# Proteome of small extracellular vesicles from human MDA-MB-231 breast cancer cells [1-240 of 6260]

Small extracellular vesicles, the exosome-sized fraction, were collected from the culture of MDA-MB-231 human triple-negative breast cancer cells. They serve as a reference population for comparison with larger vesicle types released by the same cells.

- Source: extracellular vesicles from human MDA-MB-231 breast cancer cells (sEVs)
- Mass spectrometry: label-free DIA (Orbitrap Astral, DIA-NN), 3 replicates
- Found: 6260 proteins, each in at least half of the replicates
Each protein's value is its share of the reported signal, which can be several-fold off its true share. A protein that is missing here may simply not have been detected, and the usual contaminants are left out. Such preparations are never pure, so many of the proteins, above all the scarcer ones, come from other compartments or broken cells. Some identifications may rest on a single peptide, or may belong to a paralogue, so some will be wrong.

gene	accession	name	amount (%)	usual location
H4C1	P62805	Histone H4	12	nucleus and chromosome
H2BC15	Q99877	Histone H2B type 1-N	4.4	nucleus and chromosome
LGALS3BP	Q08380	Galectin-3-binding protein	3.4	secreted and extracellular space
H2AZ1	P0C0S5	Histone H2A.Z	2.8	nucleus and chromosome
H1-4	P10412	Histone H1.4	2.4	nucleus and chromosome
ITGA3	P26006	Integrin alpha-3	1.4	cell membrane and cell projection
ACTG1	P63261	Actin, cytoplasmic 2	1.2	cytoplasm and cytoskeleton
EDIL3	O43854	EGF-like repeat and discoidin I-like domain-containing protein 3	1	secreted
TUBA1C	Q9BQE3	Tubulin alpha-1C chain	0.96	cytoplasm and cytoskeleton
GAPDH	P04406	Glyceraldehyde-3-phosphate dehydrogenase	0.93	cytoplasm and cytosol
ITGB1	P05556	Integrin beta-1	0.91	cell membrane and cell projection
HSPA8	P11142	Heat shock cognate 71 kDa protein	0.76	cytoplasm and melanosome
SDCBP	O00560	Syntenin-1	0.68	cell junction and focal adhesion
ATP1A1	P05023	Sodium/potassium-transporting ATPase subunit alpha-1	0.64	cell membrane and basolateral cell membrane
HSP90AB1	P08238	Heat shock protein HSP 90-beta	0.59	cytoplasm and melanosome
THBS1	P07996	Thrombospondin-1	0.57	secreted and cell surface
CD44	P16070	CD44 antigen	0.53	cell membrane and cell projection
SLC3A2	P08195	Amino acid transporter heavy chain SLC3A2	0.52	apical cell membrane and cell membrane
FN1	P02751	Fibronectin	0.52	secreted and extracellular space
HLA-C	P10321	HLA class I histocompatibility antigen, C alpha chain	0.5	cell membrane and endoplasmic reticulum
HSPG2	P98160	Basement membrane-specific heparan sulfate proteoglycan core protein	0.48	secreted and extracellular space
TUBB	P07437	Tubulin beta chain	0.48	cytoplasm and cytoskeleton
H2BC3	P33778	Histone H2B type 1-B	0.46	nucleus and chromosome
RPS27A	P62979	Ubiquitin-ribosomal protein eS31 fusion protein	0.44	cytoplasm and nucleus
TUBB6	Q9BUF5	Tubulin beta-6 chain	0.44	cytoplasm and cytoskeleton
RAB3D	O95716	Ras-related protein Rab-3D	0.43	cell membrane
NT5E	P21589	5'-nucleotidase	0.43	cell membrane
MSN	P26038	Moesin	0.41	cell membrane and cytoplasm
PKM	P14618	Pyruvate kinase PKM	0.39	cytoplasm and nucleus
EEF1A1	P68104	Elongation factor 1-alpha 1	0.36	cytoplasm and nucleus
SLC1A5	Q15758	Neutral amino acid transporter B(0)	0.34	cell membrane and melanosome
CD81	P60033	CD81 antigen	0.31	cell membrane and basolateral cell membrane
GPRC5A	Q8NFJ5	Retinoic acid-induced protein 3	0.3	cell membrane and cytoplasmic vesicle membrane
MFGE8	Q08431	Lactadherin	0.3	membrane and secreted
PDCD6IP	Q8WUM4	Programmed cell death 6-interacting protein	0.29	cytoplasm and cytosol
GNB2	P62879	Guanine nucleotide-binding protein G(I)/G(S)/G(T) subunit beta-2	0.27	cytoplasm and perinuclear region
F3	P13726	Tissue factor	0.27	membrane and secreted
MACROH2A1	O75367	Core histone macro-H2A.1	0.27	nucleus and chromosome
SDC4	P31431	Syndecan-4	0.27	membrane and secreted
HLA-A	P04439	HLA class I histocompatibility antigen, A alpha chain	0.27	cell membrane and endoplasmic reticulum
HLA-B	P01889	HLA class I histocompatibility antigen, B alpha chain	0.26	cell membrane and endoplasmic reticulum
BSG	P35613	Basigin	0.26	melanosome and cell membrane
RAB7A	P51149	Ras-related protein Rab-7a	0.26	cytoplasmic vesicle and phagosome membrane
LAMP1	P11279	Lysosome-associated membrane glycoprotein 1	0.24	lysosome and endosome membrane
MYADM	Q96S97	Myeloid-associated differentiation marker	0.23	membrane
ENO1	P06733	Alpha-enolase	0.23	cytoplasm and cell membrane
ANXA5	P08758	Annexin A5	0.23	
TUBB4B	P68371	Tubulin beta-4B chain	0.22	cytoplasm and cytoskeleton
ANXA2	P07355	Annexin A2	0.22	secreted and extracellular space
H3-7	Q5TEC6	Histone H3-7	0.22	nucleus and chromosome
RAP1A	P62834	Ras-related protein Rap-1A	0.22	cell membrane and cytoplasm
LDHA	P00338	L-lactate dehydrogenase A chain	0.21	cytoplasm
RAB5C	P51148	Ras-related protein Rab-5C	0.21	cell membrane and early endosome membrane
TSPAN3	O60637	Tetraspanin-3	0.21	membrane
FASN	P49327	Fatty acid synthase	0.2	cytoplasm and melanosome
CD63	P08962	CD63 antigen	0.2	cell membrane and lysosome
FLOT1	O75955	Flotillin-1	0.2	cell membrane and endosome
SLC16A3	O15427	Monocarboxylate transporter 4	0.2	cell membrane and basolateral cell membrane
YWHAZ	P63104	14-3-3 protein zeta/delta	0.19	cytoplasm and melanosome
RAN	P62826	GTP-binding nuclear protein Ran	0.19	nucleus and cytoplasm
MVP	Q14764	Major vault protein	0.19	cytoplasm and nucleus
CEMIP	Q8WUJ3	Cell migration-inducing and hyaluronan-binding protein	0.19	nucleus and cytoplasm
H2AC11	P0C0S8	Histone H2A type 1	0.19	nucleus and chromosome
TUBA4A	P68366	Tubulin alpha-4A chain	0.19	cytoplasm and cytoskeleton
CD82	P27701	CD82 antigen	0.18	cell membrane and cytoplasmic vesicle
ARRDC1	Q8N5I2	Arrestin domain-containing protein 1	0.18	cell membrane
NAMPT	P43490	Nicotinamide phosphoribosyltransferase	0.17	nucleus and cytoplasm
ITGA6	P23229	Integrin alpha-6	0.17	cell membrane
TSPAN4	O14817	Tetraspanin-4	0.17	cell membrane
RPL10A	P62906	Large ribosomal subunit protein uL1	0.17	cytoplasm
EHD1	Q9H4M9	EH domain-containing protein 1	0.17	recycling endosome membrane and early endosome membrane
SLC44A2	Q8IWA5	Choline transporter-like protein 2	0.17	cell membrane and mitochondrion
SLC7A5	Q01650	Large neutral amino acids transporter small subunit 1	0.16	apical cell membrane and cell membrane
ITGB4	P16144	Integrin beta-4	0.16	cell membrane and cell junction
TFRC	P02786	Transferrin receptor protein 1	0.16	cell membrane and melanosome
CAV1	Q03135	Caveolin-1	0.16	Golgi and cell membrane
CD151	P48509	CD151 antigen	0.16	cell membrane
ANXA6	P08133	Annexin A6	0.15	cytoplasm and melanosome
ATP1B1	P05026	Sodium/potassium-transporting ATPase subunit beta-1	0.15	cell membrane and apical cell membrane
ASNS	P08243	Asparagine synthetase [glutamine-hydrolyzing]	0.15	
MMP14	P50281	Matrix metalloproteinase-14	0.15	cell membrane and melanosome
RPS6	P62753	Small ribosomal subunit protein eS6	0.15	cytoplasm and nucleus
DYNC1H1	Q14204	Cytoplasmic dynein 1 heavy chain 1	0.15	cytoplasm and cytoskeleton
CDCP1	Q9H5V8	CUB domain-containing protein 1	0.15	cell membrane and secreted
RPS8	P62241	Small ribosomal subunit protein eS8	0.15	cytoplasm and membrane
RRAS	P10301	Ras-related protein R-Ras	0.14	cell membrane
CLIC1	O00299	Chloride intracellular channel protein 1	0.14	nucleus and cytoplasm
PGK1	P00558	Phosphoglycerate kinase 1	0.14	cytoplasm and cytosol
EIF4A1	P60842	Eukaryotic initiation factor 4A-I	0.14	cytoplasm and perinuclear region
RPL4	P36578	Large ribosomal subunit protein uL4	0.14	cytoplasm
HMGA1	P17096	High mobility group protein HMG-I/HMG-Y	0.14	nucleus and chromosome
PFN1	P07737	Profilin-1	0.14	cytoplasm and cytoskeleton
CLTC	Q00610	Clathrin heavy chain 1	0.13	cytoplasmic vesicle membrane and membrane
AXL	P30530	Tyrosine-protein kinase receptor UFO	0.13	cell membrane
VIM	P08670	Vimentin	0.13	cytoplasm and cytoskeleton
RAC1	P63000	Ras-related C3 botulinum toxin substrate 1	0.13	cell membrane and melanosome
HSPA1A	P0DMV8	Heat shock 70 kDa protein 1A	0.13	cytoplasm and nucleus
TSG101	Q99816	Tumor susceptibility gene 101 protein	0.13	cytoplasm and early endosome membrane
WDR1	O75083	WD repeat-containing protein 1	0.13	cytoplasm and cytoskeleton
FTH1	P02794	Ferritin heavy chain	0.13	cytoplasm and lysosome
UBA1	P22314	Ubiquitin-like modifier-activating enzyme 1	0.13	cytoplasm and mitochondrion
ITGA5	P08648	Integrin alpha-5	0.13	cell membrane and cell junction
COL12A1	Q99715	Collagen alpha-1(XII) chain	0.13	secreted and extracellular space
SERINC1	Q9NRX5	Serine incorporator 1	0.13	endoplasmic reticulum
TMEM123	Q8N131	Porimin	0.12	membrane
MYOF	Q9NZM1	Myoferlin	0.12	cell membrane and nucleus
ADAM10	O14672	Disintegrin and metalloproteinase domain-containing protein 10	0.12	cell membrane and Golgi
HSP90AA1	P07900	Heat shock protein HSP 90-alpha	0.12	nucleus and cytoplasm
CD55	P08174	Complement decay-accelerating factor	0.12	cell membrane and secreted
SLC29A1	Q99808	Equilibrative nucleoside transporter 1	0.12	basolateral cell membrane and apical cell membrane
ANXA1	P04083	Annexin A1	0.12	nucleus and cytoplasm
EEF2	P13639	Elongation factor 2	0.12	cytoplasm and nucleus
RPSA	P08865	Small ribosomal subunit protein uS2	0.12	cell membrane and cytoplasm
PSMC3	P17980	26S proteasome regulatory subunit 6A	0.12	cytoplasm and nucleus
IARS1	P41252	Isoleucine--tRNA ligase, cytoplasmic	0.12	cytoplasm and cytosol
TOP1	P11387	DNA topoisomerase 1	0.12	nucleus and nucleolus
GNB1	P62873	Guanine nucleotide-binding protein G(I)/G(S)/G(T) subunit beta-1	0.12	
CAD	P27708	Multifunctional protein CAD	0.11	cytoplasm and nucleus
EPHA2	P29317	Ephrin type-A receptor 2	0.11	cell membrane and cell projection
SLC43A3	Q8NBI5	Equilibrative nucleobase transporter 1	0.11	basolateral cell membrane
GNAI2	P04899	Guanine nucleotide-binding protein G(i) subunit alpha-2	0.11	cytoplasm and cytoskeleton
ATP1B3	P54709	Sodium/potassium-transporting ATPase subunit beta-3	0.11	apical cell membrane and basolateral cell membrane
NPM1	P06748	Nucleophosmin	0.11	nucleus and nucleolus
MPZL1	O95297	Myelin protein zero-like protein 1	0.11	membrane
PPIA	P62937	Peptidyl-prolyl cis-trans isomerase A	0.11	cytoplasm and secreted
TGM2	P21980	Protein-glutamine gamma-glutamyltransferase 2	0.11	cytoplasm and cytosol
RACK1	P63244	Small ribosomal subunit protein RACK1	0.11	cell membrane and cytoplasm
PRSS23	O95084	Serine protease 23	0.11	secreted
CCN1	O00622	CCN family member 1	0.1	secreted
H3C15	Q71DI3	Histone H3.2	0.1	nucleus and chromosome
CPNE8	Q86YQ8	Copine-8	0.1	
AHCY	P23526	Adenosylhomocysteinase	0.1	cytoplasm and melanosome
AGRN	O00468	Agrin	0.1	secreted and extracellular space
RPS9	P46781	Small ribosomal subunit protein uS4	0.1	cytoplasm and nucleus
GABARAPL2	P60520	Gamma-aminobutyric acid receptor-associated protein-like 2	0.1	cytoplasmic vesicle and autophagosome
COL18A1	P39060	Collagen alpha-1(XVIII) chain	0.1	secreted and extracellular space
ARF4	P18085	ADP-ribosylation factor 4	0.098	Golgi and membrane
CFL1	P23528	Cofilin-1	0.098	nucleus and cytoplasm
EHD2	Q9NZN4	EH domain-containing protein 2	0.095	cell membrane and membrane
PLEC	Q15149	Plectin	0.095	cytoplasm and cytoskeleton
RAB14	P61106	Ras-related protein Rab-14	0.092	recycling endosome and early endosome membrane
SYPL1	Q16563	Synaptophysin-like protein 1	0.092	cytoplasmic vesicle membrane and melanosome
SLC7A1	P30825	High affinity cationic amino acid transporter 1	0.092	cell membrane
ITGA2	P17301	Integrin alpha-2	0.091	membrane
UNC80	Q8N2C7	Protein unc-80 homolog	0.091	cell membrane
HSP90B1	P14625	Endoplasmin	0.09	endoplasmic reticulum and sarcoplasmic reticulum lumen
FLOT2	Q14254	Flotillin-2	0.09	cell membrane and membrane
TMBIM1	Q969X1	Protein lifeguard 3	0.089	membrane and lysosome
CD59	P13987	CD59 glycoprotein	0.088	cell membrane and secreted
NDFIP1	Q9BT67	NEDD4 family-interacting protein 1	0.087	endosome membrane and Golgi
DARS1	P14868	Aspartate--tRNA ligase, cytoplasmic	0.087	cytoplasm and cytosol
GNAS	P63092	Guanine nucleotide-binding protein G(s) subunit alpha isoforms short	0.085	cell membrane
C3	P01024	Complement C3	0.085	secreted and cell surface
ANXA3	P12429	Annexin A3	0.084	
COPA	P53621	Coatomer subunit alpha	0.084	cytoplasm and Golgi
ARL8B	Q9NVJ2	ADP-ribosylation factor-like protein 8B	0.084	late endosome membrane and lysosome
CALM1	P0DP23	Calmodulin-1	0.083	cytoplasm and cytoskeleton
CNP	P09543	2',3'-cyclic-nucleotide 3'-phosphodiesterase	0.082	membrane and melanosome
RHOA	P61586	Transforming protein RhoA	0.081	cell membrane and cytoplasm
PSMC2	P35998	26S proteasome regulatory subunit 7	0.081	cytoplasm
TSPAN14	Q8NG11	Tetraspanin-14	0.08	cell membrane
NCL	P19338	Nucleolin	0.079	nucleus and nucleolus
CDC42	P60953	Cell division control protein 42 homolog	0.077	cell membrane and cytoplasm
NIBAN2	Q96TA1	Protein Niban 2	0.076	cytoplasm and cytosol
CCT4	P50991	T-complex protein 1 subunit delta	0.076	cytoplasm and melanosome
GNA11	P29992	Guanine nucleotide-binding protein subunit alpha-11	0.076	cell membrane and cytoplasm
NCSTN	Q92542	Nicastrin	0.076	membrane and cytoplasmic vesicle membrane
SCAMP3	O14828	Secretory carrier-associated membrane protein 3	0.076	membrane
HSPA5	P11021	Endoplasmic reticulum chaperone BiP	0.076	endoplasmic reticulum and melanosome
TACSTD2	P09758	Tumor-associated calcium signal transducer 2	0.076	membrane
ALDOA	P04075	Fructose-bisphosphate aldolase A	0.075	cytoplasm and myofibril
SCARB2	Q14108	Lysosome membrane protein 2	0.075	lysosome
SERPINE1	P05121	Plasminogen activator inhibitor 1	0.075	secreted
NRAS	P01111	GTPase NRas	0.075	cell membrane and Golgi
CCT2	P78371	T-complex protein 1 subunit beta	0.074	cytoplasm
MVB12A	Q96EY5	Multivesicular body subunit 12A	0.073	cytoplasm and nucleus
ZDHHC20	Q5W0Z9	Palmitoyltransferase ZDHHC20	0.073	Golgi and cell membrane
RUVBL2	Q9Y230	RuvB-like 2	0.072	nucleus and nucleoplasm
PSMC1	P62191	26S proteasome regulatory subunit 4	0.072	cytoplasm and nucleus
TCP1	P17987	T-complex protein 1 subunit alpha	0.071	cytoplasm and cytosol
EEF1G	P26641	Elongation factor 1-gamma	0.07	
YWHAE	P62258	14-3-3 protein epsilon	0.069	nucleus and cytoplasm
ARF1	P84077	ADP-ribosylation factor 1	0.069	Golgi and synapse
ICAM1	P05362	Intercellular adhesion molecule 1	0.069	membrane
MATN2	O00339	Matrilin-2	0.068	secreted
RAP2B	P61225	Ras-related protein Rap-2b	0.067	recycling endosome membrane
SLC2A1	P11166	Solute carrier family 2, facilitated glucose transporter member 1	0.067	cell membrane and melanosome
UBE2V1	Q13404	Ubiquitin-conjugating enzyme E2 variant 1	0.067	nucleus
RPS3	P23396	Small ribosomal subunit protein uS3	0.067	cytoplasm and nucleus
RPL6	Q02878	Large ribosomal subunit protein eL6	0.067	cytoplasm and cytosol
TNFRSF10B	O14763	Tumor necrosis factor receptor superfamily member 10B	0.067	membrane
SUB1	P53999	Activated RNA polymerase II transcriptional coactivator p15	0.067	nucleus
PYGL	P06737	Glycogen phosphorylase, liver form	0.066	cytoplasm and cytosol
S100A10	P60903	Protein S100-A10	0.066	
MIF	P14174	Macrophage migration inhibitory factor	0.066	secreted and cytoplasm
MARCKS	P29966	Myristoylated alanine-rich C-kinase substrate	0.066	cell membrane and cytoplasm
EGFR	P00533	Epidermal growth factor receptor	0.066	cell membrane and endoplasmic reticulum
LAMA5	O15230	Laminin subunit alpha-5	0.066	secreted and extracellular space
TUBB4A	P04350	Tubulin beta-4A chain	0.066	cytoplasm and cytoskeleton
LDHB	P07195	L-lactate dehydrogenase B chain	0.066	cytoplasm and mitochondrion
SYNGR2	O43760	Synaptogyrin-2	0.065	cytoplasmic vesicle membrane and cytoplasmic vesicle
EIF3C	Q99613	Eukaryotic translation initiation factor 3 subunit C	0.065	cytoplasm
CHMP2A	O43633	Charged multivesicular body protein 2a	0.065	late endosome membrane and nucleus
DHX9	Q08211	ATP-dependent RNA helicase A	0.065	nucleus and nucleoplasm
RPS16	P62249	Small ribosomal subunit protein uS9	0.065	cytoplasm and nucleus
RAB5A	P20339	Ras-related protein Rab-5A	0.065	cell membrane and early endosome membrane
RPL27A	P46776	Large ribosomal subunit protein uL15	0.064	cytoplasm
RAB11A	P62491	Ras-related protein Rab-11A	0.064	cell membrane and endosome membrane
HNRNPU	Q00839	Heterogeneous nuclear ribonucleoprotein U	0.064	nucleus and chromosome
SARS1	P49591	Serine--tRNA ligase, cytoplasmic	0.064	cytoplasm and nucleus
PLP2	Q04941	Proteolipid protein 2	0.064	membrane
PODXL	O00592	Podocalyxin	0.063	apical cell membrane and cell projection
RNF149	Q8NC42	E3 ubiquitin-protein ligase RNF149	0.063	membrane
MCAM	P43121	Cell surface glycoprotein MUC18	0.063	membrane
FLNA	P21333	Filamin-A	0.063	cytoplasm and cell cortex
MYH9	P35579	Myosin-9	0.063	cytoplasm and cytoskeleton
IGSF8	Q969P0	Immunoglobulin superfamily member 8	0.062	cell membrane
KRT18	P05783	Keratin, type I cytoskeletal 18	0.062	nucleus and cytoplasm
CTSD	P07339	Cathepsin D	0.061	lysosome and melanosome
HRAS	P01112	GTPase HRas	0.061	cell membrane and Golgi
PABPC1	P11940	Polyadenylate-binding protein 1	0.061	cytoplasm and stress granule
LAPTM5	Q13571	Lysosomal-associated transmembrane protein 5	0.061	lysosome
PRKDC	P78527	DNA-dependent protein kinase catalytic subunit	0.061	nucleus and nucleolus
ADGRE5	P48960	Adhesion G protein-coupled receptor E5	0.06	cell membrane and secreted
LSR	Q86X29	Lipolysis-stimulated lipoprotein receptor	0.06	cell membrane and cell junction
ACLY	P53396	ATP-citrate synthase	0.059	cytoplasm and cytosol
STEAP3	Q658P3	Metalloreductase STEAP3	0.059	endosome membrane
RPL18	Q07020	Large ribosomal subunit protein eL18	0.059	cytoplasm and cytosol
GPC1	P35052	Glypican-1	0.059	cell membrane and endosome
PLD3	Q8IV08	5'-3' exonuclease PLD3	0.058	endoplasmic reticulum and lysosome
EZR	P15311	Ezrin	0.058	apical cell membrane and cell projection
CCT3	P49368	T-complex protein 1 subunit gamma	0.058	cytoplasm
SLC17A5	Q9NRA2	Sialin	0.058	basolateral cell membrane and cytoplasmic vesicle
PPP2CA	P67775	Serine/threonine-protein phosphatase 2A catalytic subunit alpha isoform	0.058	cytoplasm and nucleus
PTTG1IP	P53801	Pituitary tumor-transforming gene 1 protein-interacting protein	0.058	membrane and cytoplasm
LARS1	Q9P2J5	Leucine--tRNA ligase, cytoplasmic	0.058	cytoplasm
YWHAB	P31946	14-3-3 protein beta/alpha	0.058	cytoplasm and melanosome
RPS2	P15880	Small ribosomal subunit protein uS5	0.058	cytoplasm and nucleus
FLNB	O75369	Filamin-B	0.057	cytoplasm and cell cortex
IST1	P53990	IST1 homolog	0.057	cytoplasmic vesicle and cytoplasm

The list carries typical small-vesicle markers, including the tetraspanin CD81, syntenin-1 (SDCBP), ALIX (PDCD6IP), galectin-3-binding protein and EDIL3. Histones rank at the very top, pointing to chromatin or nucleosome material that co-isolates with this fraction. Secreted matrix proteins such as fibronectin, thrombospondin-1 and perlecan (HSPG2) are also prominent.